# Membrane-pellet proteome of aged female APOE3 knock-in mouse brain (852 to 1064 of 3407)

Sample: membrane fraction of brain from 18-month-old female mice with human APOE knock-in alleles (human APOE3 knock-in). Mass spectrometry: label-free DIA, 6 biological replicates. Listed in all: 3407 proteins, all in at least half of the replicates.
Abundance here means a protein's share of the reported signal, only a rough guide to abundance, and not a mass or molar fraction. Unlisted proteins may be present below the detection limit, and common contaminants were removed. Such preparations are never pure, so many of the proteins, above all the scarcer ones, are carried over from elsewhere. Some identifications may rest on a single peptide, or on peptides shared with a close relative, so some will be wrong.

852. Guanine nucleotide-binding protein G(i) subunit alpha-3 (Gnai3) [Q9DC51] | 0.015%
853. ATP-citrate synthase (Acly) [Q91V92] | 0.015%
854. RNA binding motif protein, X-linked-like-1 (Rbmxl1) [Q91VM5] | 0.015%
855. Mitochondrial uncoupling protein 4 (Slc25a27) [Q9D6D0] | 0.015%
856. NADH dehydrogenase [ubiquinone] 1 beta subcomplex subunit 1 (Ndufb1) [P0DN34] | 0.015%
857. Importin subunit beta-1 (Kpnb1) [P70168] | 0.015%
858. Elongation factor 1-beta (Eef1b) [O70251] | 0.015%
859. Ubiquitin thioesterase OTUB1 (Otub1) [Q7TQI3] | 0.015%
860. Small ribosomal subunit protein eS8 (Rps8) [P62242] | 0.015%
861. Lactoylglutathione lyase (Glo1) [Q9CPU0] | 0.015%
862. TOM1-like protein 2 (Tom1l2) [Q5SRX1] | 0.015%
863. Thioredoxin (Txn) [P10639] | 0.015%
864. Glycerophosphocholine cholinephosphodiesterase ENPP6 (Enpp6) [Q8BGN3] | 0.015%
865. Mitochondrial import inner membrane translocase subunit Tim13 (Timm13) [P62075] | 0.015%
866. Leucine-rich repeat-containing protein 59 (Lrrc59) [Q922Q8] | 0.015%
867. CB1 cannabinoid receptor-interacting protein 1 (Cnrip1) [Q5M8N0] | 0.015%
868. Mammalian ependymin-related protein 1 (Epdr1) [Q99M71] | 0.015%
869. Protein S100-A13 (S100a13) [P97352] | 0.015%
870. Large ribosomal subunit protein eL8 (Rpl7a) [P12970] | 0.015%
871. Glutathione hydrolase 7 (Ggt7) [Q99JP7] | 0.015%
872. UDP-glucose:glycoprotein glucosyltransferase 1 (Uggt1) [Q6P5E4] | 0.015%
873. PEX5-related protein (Pex5l) [Q8C437] | 0.015%
874. Transaldolase (Taldo1) [Q93092] | 0.015%
875. T-complex protein 1 subunit zeta (Cct6a) [P80317] | 0.015%
876. Ornithine aminotransferase, mitochondrial (Oat) [P29758] | 0.015%
877. MICOS complex subunit Mic27 (Apool) [Q78IK4] | 0.015%
878. CUGBP Elav-like family member 2 (Celf2) [Q9Z0H4] | 0.015%
879. Leucine-rich repeat and immunoglobulin-like domain-containing nogo receptor-interacting protein 1 (Lingo1) [Q9D1T0] | 0.015%
880. Coronin-2A (Coro2a) [Q8C0P5] | 0.014%
881. Perilipin-3 (Plin3) [Q9DBG5] | 0.014%
882. Mitochondrial import inner membrane translocase subunit Tim22 (Timm22) [Q9CQ85] | 0.014%
883. Connector enhancer of kinase suppressor of ras 2 (Cnksr2) [Q80YA9] | 0.014%
884. NADH dehydrogenase [ubiquinone] iron-sulfur protein 5 (Ndufs5) [Q99LY9] | 0.014%
885. Sorting nexin-3 (Snx3) [O70492] | 0.014%
886. Guanine nucleotide-binding protein G(I)/G(S)/G(O) subunit gamma-2 (Gng2) [P63213] | 0.014%, seen in 3 of 6
887. Gamma-aminobutyric acid type B receptor subunit 2 (Gabbr2) [Q80T41] | 0.014%
888. Actin-binding LIM protein 2 (Ablim2) [Q8BL65] | 0.014%
889. Src substrate cortactin (Cttn) [Q60598] | 0.014%
890. Phosphatidylinositol-3-phosphatase SAC1 (Sacm1l) [Q9EP69] | 0.014%
891. Lysophosphatidylserine lipase ABHD12 (Abhd12) [Q99LR1] | 0.014%
892. Regulator of microtubule dynamics protein 3 (Rmdn3) [Q3UJU9] | 0.014%
893. NADH dehydrogenase [ubiquinone] 1 alpha subcomplex subunit 3 (Ndufa3) [Q9CQ91] | 0.014%
894. Elongation factor 2 (Eef2) [P58252] | 0.014%
895. Protein lin-7 homolog A (Lin7a) [Q8JZS0] | 0.014%
896. Bifunctional purine biosynthesis protein ATIC (Atic) [Q9CWJ9] | 0.014%
897. Small ribosomal subunit protein RACK1 (Rack1) [P68040] | 0.014%
898. U1 small nuclear ribonucleoprotein 70 kDa (Snrnp70) [Q62376] | 0.014%
899. Adenosine 5'-monophosphoramidase HINT1 (Hint1) [P70349] | 0.014%
900. Diacylglycerol kinase beta (Dgkb) [Q6NS52] | 0.014%
901. Ferrochelatase, mitochondrial (Fech) [P22315] | 0.014%
902. Erlin-2 (Erlin2) [Q8BFZ9] | 0.014%
903. CLIP-associating protein 2 (Clasp2) [Q8BRT1] | 0.014%
904. Prolow-density lipoprotein receptor-related protein 1 (Lrp1) [Q91ZX7] | 0.014%
905. UMP-CMP kinase (Cmpk1) [Q9DBP5] | 0.014%
906. [F-actin]-monooxygenase MICAL3 (Mical3) [Q8CJ19] | 0.014%
907. Glutamate receptor ionotropic, NMDA 2B (Grin2b) [Q01097] | 0.014%
908. Ankyrin repeat and sterile alpha motif domain-containing protein 1B (Anks1b) [Q8BIZ1] | 0.014%
909. OX-2 membrane glycoprotein (Cd200) [O54901] | 0.014%
910. Centromere protein V (Cenpv) [Q9CXS4] | 0.014%
911. Ras-related protein Rab-3B (Rab3b) [Q9CZT8] | 0.014%
912. Tetratricopeptide repeat protein 7B (Ttc7b) [E9Q6P5] | 0.014%
913. Syntaxin-binding protein 5 (Stxbp5) [Q8K400] | 0.014%
914. Voltage-dependent R-type calcium channel subunit alpha-1E (Cacna1e) [Q61290] | 0.014%
915. Carbonic anhydrase 14 (Ca14) [Q9WVT6] | 0.014%
916. Myeloid leukemia factor 2 (Mlf2) [Q99KX1] | 0.014%
917. Proteasome subunit alpha type-7 (Psma7) [Q9Z2U0] | 0.014%
918. Poly(rC)-binding protein 1 (Pcbp1) [P60335] | 0.014%
919. KH domain-containing, RNA-binding, signal transduction-associated protein 1 (Khdrbs1) [Q60749] | 0.014%
920. Fatty acid synthase (Fasn) [P19096] | 0.014%
921. Serine/threonine-protein phosphatase 2B catalytic subunit beta isoform (Ppp3cb) [P48453] | 0.014%
922. E3 ubiquitin-protein ligase TTC3 (Ttc3) [O88196] | 0.014%, seen in 3 of 6
923. Protein RUFY3 (Rufy3) [Q9D394] | 0.014%
924. Protein PALS2 (Pals2) [Q9JLB0] | 0.014%
925. Acyl-coenzyme A thioesterase 9, mitochondrial (Acot9) [Q9R0X4] | 0.014%
926. Monoglyceride lipase (Mgll) [O35678] | 0.014%
927. Proto-oncogene tyrosine-protein kinase Src (Src) [P05480] | 0.013%
928. Eukaryotic initiation factor 4A-III (Eif4a3) [Q91VC3] | 0.013%
929. Elongation factor 1-delta (Eef1d) [P57776] | 0.013%
930. RNA-binding motif protein, X chromosome (Rbmx) [Q9WV02] | 0.013%
931. Misshapen-like kinase 1 (Mink1) [Q9JM52] | 0.013%
932. Small nuclear ribonucleoprotein-associated protein B (Snrpb) [P27048] | 0.013%
933. Epidermal growth factor receptor substrate 15-like 1 (Eps15l1) [Q60902] | 0.013%
934. Calretinin (Calb2) [Q08331] | 0.013%
935. Chondroitin sulfate proteoglycan 5 (Cspg5) [Q71M36] | 0.013%
936. WD repeat-containing protein 7 (Wdr7) [Q920I9] | 0.013%
937. Paraspeckle component 1 (Pspc1) [Q8R326] | 0.013%
938. Phospholipid hydroperoxide glutathione peroxidase GPX4 (Gpx4) [O70325] | 0.013%
939. Metaxin-1 (Mtx1) [P47802] | 0.013%
940. Large ribosomal subunit protein uL10 (Rplp0) [P14869] | 0.013%
941. Ras-related C3 botulinum toxin substrate 3 (Rac3) [P60764] | 0.013%
942. Serine/threonine-protein kinase PAK 1 (Pak1) [O88643] | 0.013%
943. Adenylate kinase 4, mitochondrial (Ak4) [Q9WUR9] | 0.013%
944. Spectrin beta chain, erythrocytic (Sptb) [P15508] | 0.013%
945. SH3 and multiple ankyrin repeat domains protein 3 (Shank3) [Q4ACU6] | 0.013%
946. FUN14 domain-containing protein 2 (Fundc2) [Q9D6K8] | 0.013%
947. Cytohesin-2 (Cyth2) [P63034] | 0.013%
948. SH3 and multiple ankyrin repeat domains protein 1 (Shank1) [D3YZU1] | 0.013%
949. Large ribosomal subunit protein uL14 (Rpl23) [P62830] | 0.013%
950. F-box only protein 41 (Fbxo41) [Q6NS60] | 0.013%
951. Gamma-aminobutyric acid receptor subunit beta-3 (Gabrb3) [P63080] | 0.013%
952. Mitochondrial adenyl nucleotide antiporter SLC25A23 (Slc25a23) [Q6GQS1] | 0.013%
953. Voltage-dependent calcium channel subunit alpha-2/delta-2 (Cacna2d2) [Q6PHS9] | 0.013%
954. Leucine-rich PPR motif-containing protein, mitochondrial (Lrpprc) [Q6PB66] | 0.013%
955. Potassium voltage-gated channel subfamily KQT member 2 (Kcnq2) [Q9Z351] | 0.013%
956. Isoaspartyl peptidase/L-asparaginase (Asrgl1) [Q8C0M9] | 0.013%
957. Cytochrome b-c1 complex subunit 6, mitochondrial (Uqcrh) [P99028] | 0.013%
958. Receptor-type tyrosine-protein phosphatase alpha (Ptpra) [P18052] | 0.013%
959. CYFIP-related Rac1 interactor B (Cyrib) [Q921M7] | 0.013%
960. Alpha-centractin (Actr1a) [P61164] | 0.013%
961. Cytochrome b5 (Cyb5a) [P56395] | 0.013%
962. Armadillo repeat-containing protein 10 (Armc10) [Q9D0L7] | 0.013%
963. Optic atrophy 3 protein homolog (Opa3) [Q505D7] | 0.013%
964. EF-hand domain-containing protein D2 (Efhd2) [Q9D8Y0] | 0.013%
965. Sodium/potassium/calcium exchanger 2 (Slc24a2) [Q8BUN9] | 0.013%
966. Proteasome subunit beta type-1 (Psmb1) [O09061] | 0.013%
967. Propionyl-CoA carboxylase beta chain, mitochondrial (Pccb) [Q99MN9] | 0.013%
968. GTPase NRas (Nras) [P08556] | 0.013%, seen in 3 of 6
969. Rab-like protein 3 (Rabl3) [Q9D4V7] | 0.013%, seen in 3 of 6
970. 28 kDa heat- and acid-stable phosphoprotein (Pdap1) [Q3UHX2] | 0.013%
971. Fatty acid-binding protein 5 (Fabp5) [Q05816] | 0.013%
972. 1-acyl-sn-glycerol-3-phosphate acyltransferase gamma (Agpat3) [Q9D517] | 0.013%
973. Glycogen phosphorylase, muscle form (Pygm) [Q9WUB3] | 0.013%
974. cAMP-dependent protein kinase type I-alpha regulatory subunit (Prkar1a) [Q9DBC7] | 0.013%
975. FXYD domain-containing ion transport regulator 7 (Fxyd7) [P59648] | 0.013%, seen in 3 of 6
976. Long-chain fatty acid transport protein 1 (Slc27a1) [Q60714] | 0.013%
977. GTP:AMP phosphotransferase AK3, mitochondrial (Ak3) [Q9WTP7] | 0.013%
978. Tight junction protein 2 (Tjp2) [Q9Z0U1] | 0.013%
979. Large ribosomal subunit protein eL24 (Rpl24) [Q8BP67] | 0.013%
980. Tyrosine--tRNA ligase, cytoplasmic (Yars1) [Q91WQ3] | 0.013%
981. Protein LYRIC (Mtdh) [Q80WJ7] | 0.013%
982. Sodium channel protein type 2 subunit alpha (Scn2a) [B1AWN6] | 0.013%
983. Synaptotagmin-12 (Syt12) [Q920N7] | 0.013%
984. Sterol carrier protein 2 (Scp2) [P32020] | 0.013%
985. Cell cycle control protein 50A (Tmem30a) [Q8VEK0] | 0.013%
986. Excitatory amino acid transporter 4 (Slc1a6) [O35544] | 0.013%
987. Acid ceramidase (Asah1) [Q9WV54] | 0.013%
988. Sorting nexin-12 (Snx12) [O70493] | 0.013%
989. Cytosol aminopeptidase (Lap3) [Q9CPY7] | 0.013%
990. Inositol monophosphatase 1 (Impa1) [O55023] | 0.013%
991. Heat shock protein 105 kDa (Hsph1) [Q61699] | 0.013%
992. Small nuclear ribonucleoprotein G (Snrpg) [P62309] | 0.013%
993. Potassium voltage-gated channel subfamily A member 6 (Kcna6) [Q61923] | 0.013%
994. Small ribosomal subunit protein uS5 (Rps2) [P25444] | 0.012%
995. Large ribosomal subunit protein eL32 (Rpl32) [P62911] | 0.012%
996. Protein EFR3 homolog A (Efr3a) [Q8BG67] | 0.012%
997. Twinfilin-1 (Twf1) [Q91YR1] | 0.012%
998. LIM zinc-binding domain-containing Nebulette (Nebl) [Q9DC07] | 0.012%
999. Mitochondrial import inner membrane translocase subunit TIM50 (Timm50) [Q9D880] | 0.012%
1000. Heterogeneous nuclear ribonucleoprotein H (Hnrnph1) [O35737] | 0.012%
1001. Lamin-B1 (Lmnb1) [P14733] | 0.012%
1002. Myosin-14 (Myh14) [Q6URW6] | 0.012%
1003. Nucleosome assembly protein 1-like 1 (Nap1l1) [P28656] | 0.012%
1004. OCIA domain-containing protein 1 (Ociad1) [Q9CRD0] | 0.012%
1005. Protein rogdi homolog (Rogdi) [Q3TDK6] | 0.012%
1006. Epimerase family protein SDR39U1 (Sdr39u1) [Q5M8N4] | 0.012%
1007. Large ribosomal subunit protein eL36 (Rpl36) [P47964] | 0.012%
1008. Inorganic pyrophosphatase (Ppa1) [Q9D819] | 0.012%
1009. Hsc70-interacting protein (St13) [Q99L47] | 0.012%
1010. Complement C1q subcomponent subunit B (C1qb) [P14106] | 0.012%
1011. Calcium-activated potassium channel subunit alpha-1 (Kcnma1) [Q08460] | 0.012%
1012. Phosphatidate cytidylyltransferase 2 (Cds2) [Q99L43] | 0.012%
1013. Small ribosomal subunit protein uS8 (Rps15a) [P62245] | 0.012%
1014. Lysophospholipase D GDPD1 (Gdpd1) [Q9CRY7] | 0.012%
1015. Thioredoxin-related transmembrane protein 2 (Tmx2) [Q9D710] | 0.012%
1016. ARF GTPase-activating protein GIT1 (Git1) [Q68FF6] | 0.012%
1017. Dolichyl-diphosphooligosaccharide--protein glycosyltransferase subunit 2 (Rpn2) [Q9DBG6] | 0.012%
1018. Small ribosomal subunit protein eS19 (Rps19) [Q9CZX8] | 0.012%
1019. DCC-interacting protein 13-alpha (Appl1) [Q8K3H0] | 0.012%
1020. Neuronal calcium sensor 1 (Ncs1) [Q8BNY6] | 0.012%
1021. CDGSH iron-sulfur domain-containing protein 2 (Cisd2) [Q9CQB5] | 0.012%
1022. Endoplasmic reticulum resident protein 29 (Erp29) [P57759] | 0.012%
1023. MAP7 domain-containing protein 1 (Map7d1) [A2AJI0] | 0.012%
1024. Phosphatidylserine lipase ABHD16A (Abhd16a) [Q9Z1Q2] | 0.012%
1025. Cyclin-dependent kinase 5 (Cdk5) [P49615] | 0.012%
1026. Alpha-actinin-2 (Actn2) [Q9JI91] | 0.012%
1027. ELAV-like protein 3 (Elavl3) [Q60900] | 0.012%
1028. Large ribosomal subunit protein uL6 (Rpl9) [P51410] | 0.012%
1029. Hyaluronan and proteoglycan link protein 4 (Hapln4) [Q80WM4] | 0.012%
1030. Vesicular glutamate transporter 2 (Slc17a6) [Q8BLE7] | 0.012%
1031. Interleukin enhancer-binding factor 3 (Ilf3) [Q9Z1X4] | 0.012%
1032. Mitochondrial fission factor (Mff) [Q6PCP5] | 0.012%
1033. Junction plakoglobin (Jup) [Q02257] | 0.012%
1034. Adipocyte plasma membrane-associated protein (Apmap) [Q9D7N9] | 0.012%
1035. Centrosomal protein of 170 kDa protein B (Cep170b) [Q80U49] | 0.012%
1036. BTB/POZ domain-containing protein KCTD16 (Kctd16) [Q5DTY9] | 0.012%
1037. Metabotropic glutamate receptor 2 (Grm2) [Q14BI2] | 0.012%
1038. Ankyrin-1 (Ank1) [Q02357] | 0.012%
1039. Proline-rich transmembrane protein 1 (Prrt1) [O35449] | 0.012%
1040. Laminin subunit alpha-5 (Lama5) [Q61001] | 0.012%
1041. Cyclin-Y (Ccny) [Q8BGU5] | 0.012%
1042. Estradiol 17-beta-dehydrogenase 11 (Hsd17b11) [Q9EQ06] | 0.012%
1043. GTP-binding nuclear protein Ran (Ran) [P62827] | 0.012%
1044. IQ motif and SEC7 domain-containing protein 2 (Iqsec2) [Q5DU25] | 0.012%
1045. RNA-binding protein 14 (Rbm14) [Q8C2Q3] | 0.012%
1046. T-complex protein 1 subunit eta (Cct7) [P80313] | 0.012%
1047. Retinol dehydrogenase 14 (Rdh14) [Q9ERI6] | 0.012%
1048. Syntaxin-binding protein 5-like (Stxbp5l) [Q5DQR4] | 0.012%
1049. Disks large-associated protein 4 (Dlgap4) [B1AZP2] | 0.012%
1050. MICOS complex subunit Mic25 (Chchd6) [Q91VN4] | 0.012%
1051. Secretory carrier-associated membrane protein 3 (Scamp3) [O35609] | 0.011%
1052. Membrane-associated phosphatidylinositol transfer protein 1 (Pitpnm1) [O35954] | 0.011%
1053. Programmed cell death protein 6 (Pdcd6) [P12815] | 0.011%
1054. Long-chain specific acyl-CoA dehydrogenase, mitochondrial (Acadl) [P51174] | 0.011%
1055. Myeloid-associated differentiation marker (Myadm) [O35682] | 0.011%
1056. Malonyl-CoA-acyl carrier protein transacylase, mitochondrial (Mcat) [Q8R3F5] | 0.011%, seen in 3 of 6
1057. Asparagine--tRNA ligase, cytoplasmic (Nars1) [Q8BP47] | 0.011%
1058. Rho-related GTP-binding protein RhoB (Rhob) [P62746] | 0.011%
1059. Serine hydrolase BPHL (Bphl) [Q8R164] | 0.011%
1060. Talin-2 (Tln2) [Q71LX4] | 0.011%
1061. Microtubule cross-linking factor 3 (Mtcl3) [Q6NZL0] | 0.011%
1062. Vacuolar protein sorting-associated protein 4A (Vps4a) [Q8VEJ9] | 0.011%
1063. Sorting nexin-1 (Snx1) [Q9WV80] | 0.011%
1064. 5'-nucleotidase domain-containing protein 3 (Nt5dc3) [Q3UHB1] | 0.011%